**Small molecules identified in Arctic and Gulf of Maine ocean sediments**

Marine sediments collected in the Arctic and the Gulf of Maine were extracted and analysed by untargeted liquid chromatography with tandem mass spectrometry. Compounds were named by matching their fragmentation spectra against reference libraries. Sediments hold a mixture of living microbes, settled algal and animal debris and their breakdown products, so the molecules found may come from many sources.

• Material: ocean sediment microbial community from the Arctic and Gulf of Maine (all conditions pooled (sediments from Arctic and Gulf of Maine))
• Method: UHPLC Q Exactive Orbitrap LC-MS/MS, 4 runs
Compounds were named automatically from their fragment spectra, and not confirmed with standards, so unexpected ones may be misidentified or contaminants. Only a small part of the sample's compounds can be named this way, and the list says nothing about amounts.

| Molecule | Runs identified in |
| --- | --- |
| Glycyl-phenylalanine | 4/4 |
| Pantothenic acid | 4/4 |
| Cyclo(Trp-Pro) | 3/4 |
| Deferrioxamine E | 2/4 |
| Fucoxanthin | 2/4 |
| Indole-3-carboxylic acid | 2/4 |
| Loliolide | 2/4 |
| Lumichrome | 2/4 |
| N,N'-Diacetylputrescine | 2/4 |

Fucoxanthin, the main light-harvesting carotenoid of diatoms and brown algae, appears together with loliolide, a known breakdown product of fucoxanthin, pointing to settled algal material. Desferrioxamine E (nocardamine) is an iron-chelating siderophore made by bacteria, and lumichrome forms when riboflavin degrades. Samples from the two regions are pooled here, so a compound may come from only one of them.